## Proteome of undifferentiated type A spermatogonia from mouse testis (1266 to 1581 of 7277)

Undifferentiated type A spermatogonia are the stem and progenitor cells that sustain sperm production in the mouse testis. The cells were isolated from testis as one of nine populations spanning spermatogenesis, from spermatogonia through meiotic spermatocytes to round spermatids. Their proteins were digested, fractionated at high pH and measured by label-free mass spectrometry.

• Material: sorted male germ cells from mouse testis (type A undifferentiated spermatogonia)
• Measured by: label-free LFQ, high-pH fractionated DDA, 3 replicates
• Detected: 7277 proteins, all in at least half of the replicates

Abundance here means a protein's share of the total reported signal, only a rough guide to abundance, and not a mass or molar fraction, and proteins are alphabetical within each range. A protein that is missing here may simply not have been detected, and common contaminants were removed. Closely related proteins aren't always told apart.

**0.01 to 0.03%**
Symbol	Name
Abcf3	ATP-binding cassette sub-family F member 3
Acp6	Lysophosphatidic acid phosphatase type 6
Acss2	Acetyl-coenzyme A synthetase, cytoplasmic
Agk	Acylglycerol kinase, mitochondrial
Agps	Alkyldihydroxyacetonephosphate synthase, peroxisomal
Ak4	Adenylate kinase 4, mitochondrial
Aldh18a1	Delta-1-pyrroline-5-carboxylate synthase
Aldh3a2	Aldehyde dehydrogenase family 3 member A2
Als2	Alsin
Ankfy1	Rabankyrin-5
Anln	Anillin
Anxa1	Annexin A1
Apip	Methylthioribulose-1-phosphate dehydratase
Arfgap1	ADP-ribosylation factor GTPase-activating protein 1
Arhgef2	Rho guanine nucleotide exchange factor 2
Arhgef7	Rho guanine nucleotide exchange factor 7
Arpc1b	Actin-related protein 2/3 complex subunit 1B
Arpc4	Actin-related protein 2/3 complex subunit 4
Asl	Argininosuccinate lyase
Atad5	ATPase family AAA domain-containing protein 5
Atox1	Copper transport protein ATOX1
Atp6v1c1	V-type proton ATPase subunit C 1
Atr	Serine/threonine-protein kinase ATR
Baz2a	Bromodomain adjacent to zinc finger domain protein 2A
Borcs7	BLOC-1-related complex subunit 7
Bpnt1	3'(2'),5'-bisphosphate nucleotidase 1
Brd2	Bromodomain-containing protein 2
Brd4	Bromodomain-containing protein 4
Btf3	Transcription factor BTF3
Capza1	F-actin-capping protein subunit alpha-1
Carmil1	F-actin-uncapping protein LRRC16A
Cbl	E3 ubiquitin-protein ligase CBL
Cd2bp2	CD2 antigen cytoplasmic tail-binding protein 2
Cdc73	Parafibromin
Cdk2	Cyclin-dependent kinase 2
Cdv3	Protein CDV3
Chchd3	MICOS complex subunit Mic19
Chchd6	MICOS complex subunit Mic25
Chmp1a	Charged multivesicular body protein 1a
Chordc1	Cysteine and histidine-rich domain-containing protein 1
Cisd3	CDGSH iron-sulfur domain-containing protein 3, mitochondrial
Cit	Citron Rho-interacting kinase
Ckap2	Cytoskeleton-associated protein 2
Clic1	Chloride intracellular channel protein 1
Clic4	Chloride intracellular channel protein 4
Clint1	Clathrin interactor 1
Clpx	ATP-dependent clpX-like chaperone, mitochondrial
Cmtr1	Cap-specific mRNA (nucleoside-2'-O-)-methyltransferase 1
Cnpy2	Protein canopy homolog 2
Cops7a	COP9 signalosome complex subunit 7a
Cops8	COP9 signalosome complex subunit 8
Copz1	Coatomer subunit zeta-1
Crebbp	Histone lysine acetyltransferase CREBBP
Crlf3	Cytokine receptor-like factor 3
Crocc	Rootletin
Cryz	Quinone oxidoreductase
Csnk1a1	Casein kinase I isoform alpha
Csrp1	Cysteine and glycine-rich protein 1
Cstf2t	Cleavage stimulation factor subunit 2 tau variant
Ctnnd1	Catenin delta-1
Dab2	Disabled homolog 2
Dcaf8	DDB1- and CUL4-associated factor 8
Ddi2	Protein DDI1 homolog 2
Ddx27	Probable ATP-dependent RNA helicase DDX27
Ddx50	ATP-dependent RNA helicase DDX50
Des	Desmin
Dhx29	ATP-dependent RNA helicase DHX29
Dnajc10	DnaJ homolog subfamily C member 10
Dnajc9	DnaJ homolog subfamily C member 9
Dnttip2	Deoxynucleotidyltransferase terminal-interacting protein 2
Dock11	Dedicator of cytokinesis protein 11
Dpysl3	Dihydropyrimidinase-related protein 3
Drg1	Developmentally-regulated GTP-binding protein 1
Dync2h1	Cytoplasmic dynein 2 heavy chain 1
Dynlt1	Dynein light chain Tctex-type 1
Eefsec	Selenocysteine-specific elongation factor
Eif1	Eukaryotic translation initiation factor 1
Eif2b4	Translation initiation factor eIF2B subunit delta
Eif2b5	Translation initiation factor eIF2B subunit epsilon
Eif4e	Eukaryotic translation initiation factor 4E
Elp2	Elongator complex protein 2
Emd	Emerin
Eps15l1	Epidermal growth factor receptor substrate 15-like 1
Erc1	ELKS/Rab6-interacting/CAST family member 1
Erp29	Endoplasmic reticulum resident protein 29
Esyt1	Extended synaptotagmin-1
Etfdh	Electron transfer flavoprotein-ubiquinone oxidoreductase, mitochondrial
Exosc10	Exosome complex component 10
Faf1	FAS-associated factor 1
Faf2	FAS-associated factor 2
Fanci	Fanconi anemia group I protein homolog
Fermt2	Fermitin family homolog 2
Fhl3	Four and a half LIM domains protein 3
Fis1	Mitochondrial fission 1 protein
Fkbp2	Peptidyl-prolyl cis-trans isomerase FKBP2
Flnc	Filamin-C
Ftsj3	pre-rRNA 2'-O-ribose RNA methyltransferase FTSJ3
Gaa	Lysosomal alpha-glucosidase
Gak	Cyclin-G-associated kinase
Gatad2a	Transcriptional repressor p66 alpha
Gatad2b	Transcriptional repressor p66-beta
Gatd3	Glutamine amidotransferase-like class 1 domain-containing protein 3, mitochondrial
Get4	Golgi to ER traffic protein 4 homolog
Gfpt1	Glutamine--fructose-6-phosphate aminotransferase [isomerizing] 1
Gfus	GDP-L-fucose synthase
Gga2	ADP-ribosylation factor-binding protein GGA2
Git1	ARF GTPase-activating protein GIT1
Gls	Glutaminase kidney isoform, mitochondrial
Gnl3	Guanine nucleotide-binding protein-like 3
Gnpnat1	Glucosamine 6-phosphate N-acetyltransferase
Grhpr	Glyoxylate reductase/hydroxypyruvate reductase
Grsf1	G-rich sequence factor 1
Herc2	E3 ubiquitin-protein ligase HERC2
Hip1	Huntingtin-interacting protein 1
Hmga1	High mobility group protein HMG-I/HMG-Y
Hmgcs1	Hydroxymethylglutaryl-CoA synthase, cytoplasmic
Hsd17b10	3-hydroxyacyl-CoA dehydrogenase type-2
Hspa1a	Heat shock 70 kDa protein 1A
Hspbap1	HSPB1-associated protein 1
Htt	Huntingtin
Hypk	Huntingtin-interacting protein K
Idh3g	Isocitrate dehydrogenase [NAD] subunit gamma 1, mitochondrial
Igf2bp3	Insulin-like growth factor 2 mRNA-binding protein 3
Ik	Protein Red
Inpp5f	Phosphatidylinositide phosphatase SAC2
Ints6	Integrator complex subunit 6
Ints7	Integrator complex subunit 7
Ipo7	Importin-7
Isoc1	Isochorismatase domain-containing protein 1
Itgb1	Integrin beta-1
Kif20a	Kinesin-like protein KIF20A
Kpna6	Importin subunit alpha-7
Kri1	Protein KRI1 homolog
Las1l	Ribosomal biogenesis protein LAS1L
Lasp1	LIM and SH3 domain protein 1
Lrriq1	Leucine-rich repeat- and IQ domain-containing protein 1
LRWD1	Leucine-rich repeat and WD repeat-containing protein 1
Lsm2	U6 snRNA-associated Sm-like protein LSm2
Lsm3	U6 snRNA-associated Sm-like protein LSm3
Luc7l2	Putative RNA-binding protein Luc7-like 2
M6pr	Cation-dependent mannose-6-phosphate receptor
Macf1	Microtubule-actin cross-linking factor 1, isoforms 1/2/3/4
Manf	Mesencephalic astrocyte-derived neurotrophic factor
Maob	Amine oxidase [flavin-containing] B
Map2k2	Dual specificity mitogen-activated protein kinase kinase 2
Mapk3	Mitogen-activated protein kinase 3
Mat2b	Methionine adenosyltransferase 2 subunit beta
Mdc1	Mediator of DNA damage checkpoint protein 1
Mesd	LRP chaperone MESD
Metap1	Methionine aminopeptidase 1
Mettl3	N(6)-adenosine-methyltransferase catalytic subunit METTL3
Mme	Neprilysin
Mob1a	MOB kinase activator 1A
Morc3	MORC family CW-type zinc finger protein 3
Msi1	RNA-binding protein Musashi homolog 1
Mthfd1l	Monofunctional C1-tetrahydrofolate synthase, mitochondrial
Mvd	Diphosphomevalonate decarboxylase
Mycbp2	E3 ubiquitin-protein ligase MYCBP2
Myg1	MYG1 exonuclease
Myh11	Myosin-11
Myo18a	Unconventional myosin-XVIIIa
Nck1	SH2/SH3 adapter protein Nck1
Ncor2	Nuclear receptor corepressor 2
Ndufa12	NADH dehydrogenase [ubiquinone] 1 alpha subcomplex subunit 12
Ndufa13	NADH dehydrogenase [ubiquinone] 1 alpha subcomplex subunit 13
Ndufb10	NADH dehydrogenase [ubiquinone] 1 beta subcomplex subunit 10
Ndufs3	NADH dehydrogenase [ubiquinone] iron-sulfur protein 3, mitochondrial
Ndufs7	NADH dehydrogenase [ubiquinone] iron-sulfur protein 7, mitochondrial
Nifk	MKI67 FHA domain-interacting nucleolar phosphoprotein
Nipbl	Nipped-B-like protein
Nomo1	BOS complex subunit NOMO1
Nsd1	Histone-lysine N-methyltransferase, H3 lysine-36 specific
Nub1	NEDD8 ultimate buster 1
Nucb1	Nucleobindin-1
Nudt5	ADP-sugar pyrophosphatase
Nup188	Nucleoporin NUP188
Nup37	Nucleoporin Nup37
Nup50	Nuclear pore complex protein Nup50
Nup88	Nuclear pore complex protein Nup88
Nvl	Nuclear valosin-containing protein-like
Opa1	Dynamin-like GTPase OPA1, mitochondrial
Orc1	Origin recognition complex subunit 1
Otud4	OTU domain-containing protein 4
Pafah1b2	Platelet-activating factor acetylhydrolase IB subunit alpha2
Pafah1b3	Platelet-activating factor acetylhydrolase IB subunit alpha1
Parg	Poly(ADP-ribose) glycohydrolase
Pask	PAS domain-containing serine/threonine-protein kinase
Pbrm1	Protein polybromo-1
Pcmt1	Protein-L-isoaspartate(D-aspartate) O-methyltransferase
Pdk3	[Pyruvate dehydrogenase (acetyl-transferring)] kinase isozyme 3, mitochondrial
Pes1	Pescadillo homolog
Pfdn1	Prefoldin subunit 1
Pfdn5	Prefoldin subunit 5
Pik3c3	Phosphatidylinositol 3-kinase catalytic subunit type 3
Pin1	Peptidyl-prolyl cis-trans isomerase NIMA-interacting 1
Pls3	Plastin-3
Pnkp	Bifunctional polynucleotide phosphatase/kinase
Pold2	DNA polymerase delta subunit 2
Poldip3	Polymerase delta-interacting protein 3
Ppif	Peptidyl-prolyl cis-trans isomerase F, mitochondrial
Ppp1ca	Serine/threonine-protein phosphatase PP1-alpha catalytic subunit
Ppp1r12a	Protein phosphatase 1 regulatory subunit 12A
Ppp1r8	Nuclear inhibitor of protein phosphatase 1
Ppwd1	Peptidylprolyl isomerase domain and WD repeat-containing protein 1
Prdm16	Histone-lysine N-methyltransferase PRDM16
Prkar1a	cAMP-dependent protein kinase type I-alpha regulatory subunit
Psmd9	26S proteasome non-ATPase regulatory subunit 9
Psmg2	Proteasome assembly chaperone 2
Ptbp2	Polypyrimidine tract-binding protein 2
Ptpn11	Tyrosine-protein phosphatase non-receptor type 11
Ptpn12	Tyrosine-protein phosphatase non-receptor type 12
Ptrh2	Peptidyl-tRNA hydrolase 2, mitochondrial
Pum3	Pumilio homolog 3
Pwwp3a	PWWP domain-containing DNA repair factor 3A
Pxn	Paxillin
Pycard	Apoptosis-associated speck-like protein containing a CARD
Rab10	Ras-related protein Rab-10
Rab3gap1	Rab3 GTPase-activating protein catalytic subunit
Rap1b	Ras-related protein Rap-1b
Rbm22	Pre-mRNA-splicing factor RBM22
Rbm25	RNA-binding protein 25
Rbm4b	RNA-binding protein 4B
Rcor2	REST corepressor 2
Rexo2	Oligoribonuclease, mitochondrial
Rfc1	Replication factor C subunit 1
Rfc3	Replication factor C subunit 3
Rfc5	Replication factor C subunit 5
Rif1	Telomere-associated protein RIF1
Rnf20	E3 ubiquitin-protein ligase BRE1A
Rnmt	mRNA cap guanine-N(7) methyltransferase
Rpia	Ribose-5-phosphate isomerase
Rps6ka1	Ribosomal protein S6 kinase alpha-1
Rrp12	RRP12-like protein
Rsu1	Ras suppressor protein 1
RtcA	RNA 3'-terminal phosphate cyclase
Sacm1l	Phosphatidylinositol-3-phosphatase SAC1
Samm50	Sorting and assembly machinery component 50 homolog
Sar1b	Small COPII coat GTPase SAR1B
Scaf8	SR-related and CTD-associated factor 8
Sdad1	Protein SDA1 homolog
Sec23a	Protein transport protein Sec23A
Sec61a1	Protein transport protein Sec61 subunit alpha isoform 1
Sec63	Translocation protein SEC63 homolog
Selenbp1/Selenbp2	Methanethiol oxidase
Senp3	Sentrin-specific protease 3
Setd3	Actin-histidine N-methyltransferase
Sf3b4	Splicing factor 3B subunit 4
Sh3bp1	SH3 domain-binding protein 1
Slc39a10	Zinc transporter ZIP10
Slk	STE20-like serine/threonine-protein kinase
Smu1	WD40 repeat-containing protein SMU1
Snrpb2	U2 small nuclear ribonucleoprotein B''
Snrpc	U1 small nuclear ribonucleoprotein C
Snx6	Sorting nexin-6
Spcs2	Signal peptidase complex subunit 2
Spr	Sepiapterin reductase
Ssr1	Translocon-associated protein subunit alpha
Stag3	Cohesin subunit SA-3
Stk24	Serine/threonine-protein kinase 24
Stk4	Serine/threonine-protein kinase 4
Strbp	Spermatid perinuclear RNA-binding protein
Strn	Striatin
Stt3a	Dolichyl-diphosphooligosaccharide--protein glycosyltransferase subunit STT3A
Suclg2	Succinate--CoA ligase [GDP-forming] subunit beta, mitochondrial
Sumo1	Small ubiquitin-related modifier 1
Swi5	DNA repair protein SWI5 homolog
Syce1	Synaptonemal complex central element protein 1
Tacc3	Transforming acidic coiled-coil-containing protein 3
Tbca	Tubulin-specific chaperone A
Tbcb	Tubulin-folding cofactor B
Tcea1	Transcription elongation factor A protein 1
Tcof1	Treacle protein
Tex14	Inactive serine/threonine-protein kinase TEX14
Tfam	Transcription factor A, mitochondrial
Tktl2	Transketolase-like protein 2
Tle3	Transducin-like enhancer protein 3
Tln2	Talin-2
Tm9sf2	Transmembrane 9 superfamily member 2
Tnks1bp1	182 kDa tankyrase-1-binding protein
Tomm22	Mitochondrial import receptor subunit TOM22 homolog
Tomm40	Mitochondrial import receptor subunit TOM40 homolog
Top2b	DNA topoisomerase 2-beta
Topbp1	DNA topoisomerase 2-binding protein 1
Tpm4	Tropomyosin alpha-4 chain
Trip13	Pachytene checkpoint protein 2 homolog
Trmt1	tRNA (guanine(26)-N(2))-dimethyltransferase
Tubg1	Tubulin gamma-1 chain
Twf1	Twinfilin-1
Txndc17	Thioredoxin domain-containing protein 17
Txnrd3	Thioredoxin reductase 3
Ubap2	Ubiquitin-associated protein 2
Ube2z	Ubiquitin-conjugating enzyme E2 Z
Ublcp1	Ubiquitin-like domain-containing CTD phosphatase 1
Uqcrq	Cytochrome b-c1 complex subunit 8
Usp24	Ubiquitin carboxyl-terminal hydrolase 24
Usp39	Ubiquitin carboxyl-terminal hydrolase 39
Usp4	Ubiquitin carboxyl-terminal hydrolase 4
Utp4	U3 small nucleolar RNA-associated protein 4 homolog
Vapb	Vesicle-associated membrane protein-associated protein B
Vps4b	Vacuolar protein sorting-associated protein 4B
Wdr46	WD repeat-containing protein 46
Wdr5	WD repeat-containing protein 5
Wdr75	WD repeat-containing protein 75
Wdr77	Methylosome protein WDR77
Wrnip1	ATPase WRNIP1
Xab2	Pre-mRNA-splicing factor SYF1
Ykt6	Synaptobrevin homolog YKT6
Ywhag	14-3-3 protein gamma
Zc3h11a	Zinc finger CCCH domain-containing protein 11A
Zc3h14	Zinc finger CCCH domain-containing protein 14
Zc3h15	Zinc finger CCCH domain-containing protein 15
Zfr	Zinc finger RNA-binding protein
Znf207	BUB3-interacting and GLEBS motif-containing protein ZNF207
Znfx1	NFX1-type zinc finger-containing protein 1
Zpr1	Zinc finger protein ZPR1
Zw10	Centromere/kinetochore protein zw10 homolog